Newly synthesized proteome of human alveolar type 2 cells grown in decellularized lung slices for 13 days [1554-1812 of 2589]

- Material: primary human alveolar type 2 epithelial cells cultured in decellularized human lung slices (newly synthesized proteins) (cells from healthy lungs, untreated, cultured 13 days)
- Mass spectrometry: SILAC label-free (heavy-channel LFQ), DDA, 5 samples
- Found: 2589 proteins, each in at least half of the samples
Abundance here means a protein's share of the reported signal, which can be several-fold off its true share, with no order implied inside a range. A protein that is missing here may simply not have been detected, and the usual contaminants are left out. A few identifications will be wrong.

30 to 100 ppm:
Gene,Accession,Protein name
ABCF1,Q8NE71,ATP-binding cassette sub-family F member 1
ABHD10,Q9NUJ1,"Palmitoyl-protein thioesterase ABHD10, mitochondrial"
ACOT1/ACOT2,Q86TX2,Acyl-coenzyme A thioesterase 1
ACOX1,Q15067,Peroxisomal acyl-coenzyme A oxidase 1
ACSL4,O60488,Long-chain-fatty-acid--CoA ligase 4
ADAM10,O14672,Disintegrin and metalloproteinase domain-containing protein 10
ADH7,P40394,All-trans-retinol dehydrogenase [NAD(+)] ADH7
ADI1,Q9BV57,Acireductone dioxygenase
ADSS2,P30520,Adenylosuccinate synthetase isozyme 2
AGPS,O00116,"Alkyldihydroxyacetonephosphate synthase, peroxisomal"
ANP32E,Q9BTT0,Acidic leucine-rich nuclear phosphoprotein 32 family member E
AP1G1,O43747,AP-1 complex subunit gamma-1
AP2M1,Q96CW1,AP-2 complex subunit mu
APOE,P02649,Apolipoprotein E
ARFGAP1,Q8N6T3,ADP-ribosylation factor GTPase-activating protein 1
ARHGEF7,Q14155,Rho guanine nucleotide exchange factor 7
ARL6IP5,O75915,PRA1 family protein 3
ARRB1,P49407,Beta-arrestin-1
ATP11A,P98196,Phospholipid-transporting ATPase IH
ATP13A1,Q9HD20,Endoplasmic reticulum transmembrane helix translocase
ATXN2,Q99700,Ataxin-2
ATXN2L,Q8WWM7,Ataxin-2-like protein
AZGP1,P25311,Zinc-alpha-2-glycoprotein
BCKDHB,P21953,"2-oxoisovalerate dehydrogenase subunit beta, mitochondrial"
BICD2,Q8TD16,Protein bicaudal D homolog 2
BZW1,Q7L1Q6,eIF5-mimic protein 2
C11orf54,Q9H0W9,Ester hydrolase C11orf54
C1QB,P02746,Complement C1q subcomponent subunit B
CAPS,Q13938,Calcyphosin
CARD19,Q96LW7,Caspase recruitment domain-containing protein 19
CCN2,P29279,CCN family member 2
CD36,P16671,Platelet glycoprotein 4
CEP83,Q9Y592,Centrosomal protein of 83 kDa
CFL2,Q9Y281,Cofilin-2
CGN,Q9P2M7,Cingulin
CHTOP,Q9Y3Y2,Chromatin target of PRMT1 protein
CIAO2B,Q9Y3D0,Cytosolic iron-sulfur assembly component 2B
CIAPIN1,Q6FI81,Anamorsin
CISD2,Q8N5K1,CDGSH iron-sulfur domain-containing protein 2
CLPP,Q16740,"ATP-dependent Clp protease proteolytic subunit, mitochondrial"
CNP,P09543,"2',3'-cyclic-nucleotide 3'-phosphodiesterase"
COA6,Q5JTJ3,Cytochrome c oxidase assembly factor 6 homolog
COL4A6,Q14031,Collagen alpha-6(IV) chain
COL5A3,P25940,Collagen alpha-3(V) chain
COLGALT1,Q8NBJ5,Procollagen galactosyltransferase 1
COPS4,Q9BT78,COP9 signalosome complex subunit 4
COX6C,P09669,Cytochrome c oxidase subunit 6C
CPNE1,Q99829,Copine-1
CRKL,P46109,Crk-like protein
CSTF1,Q05048,Cleavage stimulation factor subunit 1
CTBP1,Q13363,C-terminal-binding protein 1
CTBP2,P56545,C-terminal-binding protein 2
CUL3,Q13618,Cullin-3
DBT,P11182,"Lipoamide acyltransferase component of branched-chain alpha-keto acid dehydrogenase complex, mitochondrial"
DDI2,Q5TDH0,Protein DDI1 homolog 2
DDX42,Q86XP3,ATP-dependent RNA helicase DDX42
DEK,P35659,Protein DEK
DFFA,O00273,DNA fragmentation factor subunit alpha
DHRS7,Q9Y394,Dehydrogenase/reductase SDR family member 7
DNAJC10,Q8IXB1,DnaJ homolog subfamily C member 10
DPM3,Q9P2X0,Dolichol-phosphate mannosyltransferase subunit 3
DPP9,Q86TI2,Dipeptidyl peptidase 9
DPYSL3,Q14195,Dihydropyrimidinase-related protein 3
DR1,Q01658,Protein Dr1
DST,Q03001,Dystonin
DYSF,O75923,Dysferlin
EIF4G2,P78344,Eukaryotic translation initiation factor 4 gamma 2
EMC2,Q15006,ER membrane protein complex subunit 2
EMC8,O43402,ER membrane protein complex subunit 8
ENOPH1,Q9UHY7,Enolase-phosphatase E1
EPB41L1,Q9H4G0,Band 4.1-like protein 1
EPN1,Q9Y6I3,Epsin-1
FAH,P16930,Fumarylacetoacetase
FAHD1,Q6P587,"Oxaloacetate tautomerase FAHD1, mitochondrial"
FAM114A1,Q8IWE2,Protein NOXP20
FAM83H,Q6ZRV2,Protein FAM83H
FAM98B,Q52LJ0,Protein FAM98B
FAS,P25445,Tumor necrosis factor receptor superfamily member 6
FBN2,P35556,Fibrillin-2
FBXO2,Q9UK22,F-box only protein 2
FCHO2,Q0JRZ9,F-BAR domain only protein 2
FGF2,P09038,Fibroblast growth factor 2
FHL2,Q14192,Four and a half LIM domains protein 2
FTH1,P02794,Ferritin heavy chain
FXR2,P51116,RNA-binding protein FXR2
GCN1,Q92616,Stalled ribosome sensor GCN1
GDF10,P55107,Growth/differentiation factor 10
GFUS,Q13630,GDP-L-fucose synthase
GLB1,P16278,Beta-galactosidase
GLRX5,Q86SX6,"Glutaredoxin-related protein 5, mitochondrial"
GNAI1,P63096,Guanine nucleotide-binding protein G(i) subunit alpha-1
GNPNAT1,Q96EK6,Glucosamine 6-phosphate N-acetyltransferase
GOLGB1,Q14789,Golgin subfamily B member 1
GORASP2,Q9H8Y8,Golgi reassembly-stacking protein 2
GPC1,P35052,Glypican-1
GPX3,P22352,Glutathione peroxidase 3
GPX4,P36969,Phospholipid hydroperoxide glutathione peroxidase GPX4
GTF2I,P78347,General transcription factor II-I
H1-10,Q92522,Histone H1.10
HDAC1,Q13547,Histone deacetylase 1
HDHD5,Q9BXW7,Haloacid dehalogenase-like hydrolase domain-containing 5
HLA-DRA,P01903,"HLA class II histocompatibility antigen, DR alpha chain"
HMGCS1,Q01581,"Hydroxymethylglutaryl-CoA synthase, cytoplasmic"
HPCAL1/HPCA,P37235,Hippocalcin-like protein 1
IGFBP3,P17936,Insulin-like growth factor-binding protein 3
IMPA1,P29218,Inositol monophosphatase 1
INF2,Q27J81,Inverted formin-2
IRF3,Q14653,Interferon regulatory factor 3
IST1,P53990,IST1 homolog
KCMF1,Q9P0J7,E3 ubiquitin-protein ligase KCMF1
LARS1,Q9P2J5,"Leucine--tRNA ligase, cytoplasmic"
LRBA,P50851,Lipopolysaccharide-responsive and beige-like anchor protein
LRPAP1,P30533,Alpha-2-macroglobulin receptor-associated protein
LYRM7,Q5U5X0,Complex III assembly factor LYRM7
M6PR,P20645,Cation-dependent mannose-6-phosphate receptor
MAOB,P27338,Amine oxidase [flavin-containing] B
MCFD2,Q8NI22,Multiple coagulation factor deficiency protein 2
ME2,P23368,"NAD-dependent malic enzyme, mitochondrial"
MESD,Q14696,LRP chaperone MESD
MFAP5,Q13361,Microfibrillar-associated protein 5
MGLL,Q99685,Monoglyceride lipase
MLEC,Q14165,Malectin
MMGT1,Q8N4V1,ER membrane protein complex subunit 5
MMRN2,Q9H8L6,Multimerin-2
MOGS,Q13724,Mannosyl-oligosaccharide glucosidase
MPC2,O95563,Mitochondrial pyruvate carrier 2
MRPL11,Q9Y3B7,Large ribosomal subunit protein uL11m
MRPL40,Q9NQ50,Large ribosomal subunit protein mL40
MRPL46,Q9H2W6,Large ribosomal subunit protein mL46
MRPL49,Q13405,Large ribosomal subunit protein mL49
MRPL50,Q8N5N7,Large ribosomal subunit protein mL50
MT-CO2,P00403,Cytochrome c oxidase subunit 2
MYCBP,Q99417,c-Myc-binding protein
NAA25,Q14CX7,"N-alpha-acetyltransferase 25, NatB auxiliary subunit"
NCSTN,Q92542,Nicastrin
NDUFB11,Q9NX14,"NADH dehydrogenase [ubiquinone] 1 beta subcomplex subunit 11, mitochondrial"
NDUFS8,O00217,"NADH dehydrogenase [ubiquinone] iron-sulfur protein 8, mitochondrial"
NEBL,O76041,Nebulette
NECTIN1,Q15223,Nectin-1
NHSL3,Q9P206,NHS-like protein 3
NIPSNAP3A,Q9UFN0,Protein NipSnap homolog 3A
NNMT,P40261,Nicotinamide N-methyltransferase
NSUN2,Q08J23,RNA cytosine C(5)-methyltransferase NSUN2
NT5DC1,Q5TFE4,5'-nucleotidase domain-containing protein 1
NTN4,Q9HB63,Netrin-4
NUDT9,Q9BW91,"ADP-ribose pyrophosphatase, mitochondrial"
NUP93,Q8N1F7,Nuclear pore complex protein Nup93
OSBP,P22059,Oxysterol-binding protein 1
OXSR1,O95747,Serine/threonine-protein kinase OSR1
P4HA1,P13674,Prolyl 4-hydroxylase subunit alpha-1
PABPN1,Q86U42,Polyadenylate-binding protein 2
PALM2AKAP2,Q9Y2D5,PALM2-AKAP2 fusion protein
PAPSS1,O43252,Bifunctional 3'-phosphoadenosine 5'-phosphosulfate synthase 1
PARP1,P09874,Poly [ADP-ribose] polymerase 1
PAWR,Q96IZ0,PRKC apoptosis WT1 regulator protein
PCCA,P05165,"Propionyl-CoA carboxylase alpha chain, mitochondrial"
PDCD4,Q53EL6,Programmed cell death protein 4
PDE12,Q6L8Q7,"2',5'-phosphodiesterase 12"
PEX14,O75381,Peroxisomal membrane protein PEX14
PFDN5,Q99471,Prefoldin subunit 5
PFDN6,O15212,Prefoldin subunit 6
PGM2,Q96G03,Phosphopentomutase
PITPNB,P48739,Phosphatidylinositol transfer protein beta isoform
PLGRKT,Q9HBL7,Plasminogen receptor (KT)
PLOD3,O60568,Multifunctional procollagen lysine hydroxylase and glycosyltransferase LH3
PLPBP,O94903,Pyridoxal phosphate homeostasis protein
PLS1,Q14651,Plastin-1
PMM2,O15305,Phosphomannomutase 2
PNN,Q9H307,Pinin
PNPT1,Q8TCS8,"Polyribonucleotide nucleotidyltransferase 1, mitochondrial"
PPIE,Q9UNP9,Peptidyl-prolyl cis-trans isomerase E
PPIF,P30405,"Peptidyl-prolyl cis-trans isomerase F, mitochondrial"
PPIL1,Q9Y3C6,Peptidyl-prolyl cis-trans isomerase-like 1
PPME1,Q9Y570,Protein phosphatase methylesterase 1
PPP1CC,P36873,Serine/threonine-protein phosphatase PP1-gamma catalytic subunit
PPP1R13L,Q8WUF5,RelA-associated inhibitor
PPP5C,P53041,Serine/threonine-protein phosphatase 5
PPT1,P50897,Palmitoyl-protein thioesterase 1
PREP,P48147,Prolyl endopeptidase
PROCR,Q9UNN8,Endothelial protein C receptor
PRPF40A,O75400,Pre-mRNA-processing factor 40 homolog A
PSMB3,P49720,Proteasome subunit beta type-3
PSMD5,Q16401,26S proteasome non-ATPase regulatory subunit 5
PSMF1,Q92530,Proteasome inhibitor PI31 subunit
PTER,Q96BW5,N-acetyltaurine hydrolase
PTGES2,Q9H7Z7,Prostaglandin E synthase 2
PTK2,Q05397,Focal adhesion kinase 1
PTK7,Q13308,Inactive tyrosine-protein kinase 7
QSOX1,O00391,Sulfhydryl oxidase 1
RAB1A,P62820,Ras-related protein Rab-1A
RAB27B,O00194,Ras-related protein Rab-27B
RAB3A,P20336,Ras-related protein Rab-3A
RAB5C,P51148,Ras-related protein Rab-5C
RALA,P11233,Ras-related protein Ral-A
RANBP2,P49792,E3 SUMO-protein ligase RanBP2
RANGAP1,P46060,Ran GTPase-activating protein 1
RBM25,P49756,RNA-binding protein 25
RBM39,Q14498,RNA-binding protein 39
RMDN3,Q96TC7,Regulator of microtubule dynamics protein 3
RNPS1,Q15287,RNA-binding protein with serine-rich domain 1
RPL35A,P18077,Large ribosomal subunit protein eL33
RPRD1B,Q9NQG5,Regulation of nuclear pre-mRNA domain-containing protein 1B
RSL1D1,O76021,Ribosomal L1 domain-containing protein 1
SART1,O43290,U4/U6.U5 tri-snRNP-associated protein 1
SBSPON,Q8IVN8,Somatomedin-B and thrombospondin type-1 domain-containing protein
SCPEP1,Q9HB40,Retinoid-inducible serine carboxypeptidase
SCRN1,Q12765,Secernin-1
SDCBP,O00560,Syntenin-1
SDF2,Q99470,Stromal cell-derived factor 2
SEC23B,Q15437,Protein transport protein Sec23B
SEC24B,O95487,Protein transport protein Sec24B
SEC62,Q99442,Translocation protein SEC62
SEPTIN10,Q9P0V9,Septin-10
SF3A3,Q12874,Splicing factor 3A subunit 3
SFXN3,Q9BWM7,Sideroflexin-3
SKIC8,Q9GZS3,Superkiller complex protein 8
SLC25A13,Q9UJS0,"Electrogenic aspartate/glutamate antiporter SLC25A13, mitochondrial"
SLCO2A1,Q92959,Solute carrier organic anion transporter family member 2A1
SMS,P52788,Spermine synthase
SMU1,Q2TAY7,WD40 repeat-containing protein SMU1
SNCG,O76070,Gamma-synuclein
SNRNP200,O75643,U5 small nuclear ribonucleoprotein 200 kDa helicase
SNX1,Q13596,Sorting nexin-1
SNX12,Q9UMY4,Sorting nexin-12
SNX5,Q9Y5X3,Sorting nexin-5
SORD,Q00796,Sorbitol dehydrogenase
SPAG9,O60271,C-Jun-amino-terminal kinase-interacting protein 4
SPRYD4,Q8WW59,SPRY domain-containing protein 4
SRP19,P09132,Signal recognition particle 19 kDa protein
SRP68,Q9UHB9,Signal recognition particle subunit SRP68
SRPRB,Q9Y5M8,Signal recognition particle receptor subunit beta
SRSF11,Q05519,Serine/arginine-rich splicing factor 11
STAT3,P40763,Signal transducer and activator of transcription 3
STK3,Q13188,Serine/threonine-protein kinase 3
SUCLA2,Q9P2R7,"Succinate--CoA ligase [ADP-forming] subunit beta, mitochondrial"
SUMF2,Q8NBJ7,Inactive C-alpha-formylglycine-generating enzyme 2
TAPBP,O15533,Tapasin
TCERG1,O14776,Transcription elongation regulator 1
THOP1,P52888,Thimet oligopeptidase
TIMM10,P62072,Mitochondrial import inner membrane translocase subunit Tim10
TIMM50,Q3ZCQ8,Mitochondrial import inner membrane translocase subunit TIM50
TM9SF3,Q9HD45,Transmembrane 9 superfamily member 3
TMED4,Q7Z7H5,Transmembrane emp24 domain-containing protein 4
TMEM205,Q6UW68,Transmembrane protein 205
TNIP1,Q15025,TNFAIP3-interacting protein 1
TOM1,O60784,Target of Myb1 membrane trafficking protein
TOMM22,Q9NS69,Mitochondrial import receptor subunit TOM22 homolog
TP53I3,Q53FA7,Quinone oxidoreductase PIG3
TRA2A,Q13595,Transformer-2 protein homolog alpha
TRIM21,P19474,E3 ubiquitin-protein ligase TRIM21
TRMT10C,Q7L0Y3,tRNA methyltransferase 10 homolog C
TSN,Q15631,Translin
UBA2,Q9UBT2,SUMO-activating enzyme subunit 2
UBE2M,P61081,NEDD8-conjugating enzyme Ubc12
VPS26A,O75436,Vacuolar protein sorting-associated protein 26A
WASF2,Q9Y6W5,Actin-binding protein WASF2
YTHDF3/YTHDF1,Q7Z739,YTH domain-containing family protein 3
ZC3HAV1,Q7Z2W4,Zinc finger CCCH-type antiviral protein 1
ZPR1,O75312,Zinc finger protein ZPR1